Mmp19 – Matrix metalloproteinase-19 in Mus musculus

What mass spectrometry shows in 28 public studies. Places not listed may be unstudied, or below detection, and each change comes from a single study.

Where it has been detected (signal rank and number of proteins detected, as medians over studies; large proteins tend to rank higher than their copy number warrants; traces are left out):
* blood plasma	#580 of 950 (6 studies, 410 to 1200)
* bronchoalveolar lavage fluid	#620 of 1100 (1 study)
* blood serum	#610 of 950 (2 studies, 480 to 730)
* lung fibroblasts	#3000 of 7100 (1 study)
* podocytes	#3700 of 7400 (1 study)
* liver	#3900 of 5700 (3 studies, 2400 to 6200)
* lung	#5300 of 8300 (2 studies, 4700 to 5900)
* gonadal white adipocytes	#5200 of 7600 (1 study)
* embryonic fibroblasts	#5600 of 8800 (1 study)

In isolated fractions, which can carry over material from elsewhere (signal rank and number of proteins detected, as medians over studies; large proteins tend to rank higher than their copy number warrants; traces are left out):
* reprogrammed hepatocytes, culture medium	#270 of 1700 (1 study)
* astrocytes, culture medium	#960 of 3400 (1 study)
* gonadal white adipocytes, culture medium	#1600 of 6900 (1 study)

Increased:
* low-quality vs standard-quality feeder layer, medium at 16 h, in conditioned medium of lethally irradiated mouse 3T3-J2 fibroblast feeder cells: 4× (n=3)
* high-fat diet vs regular chow diet, 6 months, in aorta of Ldlr-deficient mice: quantified only in HFD 6 months (n=4)
* wild-type C. rodentium-attached cells (6 dpi) vs uninfected, in EpCAM+ colonic epithelial cells sorted from distal colon of C57BL/6 mice: 2.7× (n=3)
* CRM12 C. rodentium-attached cells (6 dpi) vs uninfected, in EpCAM+ colonic epithelial cells sorted from distal colon of C57BL/6 mice: 2.6× (n=3)
* C. rodentium-attached vs non-attached cells, wild-type infection at 6 dpi, in EpCAM+ colonic epithelial cells sorted from distal colon of C57BL/6 mice: 1.5× (n=3)
* CCl4 vs olive oil control, in liver of male C57BL/6 mice: 2× (n=3)
* hepatocyte Tsc1 knockout with RagA GTP vs wild type, in livers of adult female mice after 24 h fasting: 1.6× (n=4)
* bleomycin-induced fibrosis at day 28 vs healthy day 0, in lung tissue of mice: 2.7× (n=4)

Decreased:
* caloric restriction vs control diet, in blood plasma of UM-HET3 mice: 1.6× (n=26)
* 1 µM angiotensin II vs control, in small extracellular vesicles from mouse brain endothelial cells: 2.1× (n=3)
* medium from Atg7 knockout adipocytes vs medium from wild type adipocytes, both on high-fat diet, in medium conditioned for 24 h by gonadal white adipose tissue adipocytes from high-fat-diet-fed mice: 3× (n=4)
* NPLC0393 vs no NPLC0393, both with CCl4, in liver of male C57BL/6 mice: 1.7× (n=3)
* BB94 vs DMSO, in conditioned medium of cultured pancreatic cancer cells derived from KPCP mouse tumors: 1.9× (n=3)

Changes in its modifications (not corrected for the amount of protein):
* T500 O-GalNAc glycosylation (Q9JHI0): Galnt3 knockout vs wild type, in submandibular gland of six-month-old female mice: 1.8× higher (n=2)
* T500 O-GalNAc glycosylation (Q9JHI0): Galnt3 knockout vs wild type, in submandibular gland of six-month-old male mice: 1.3× higher (n=2)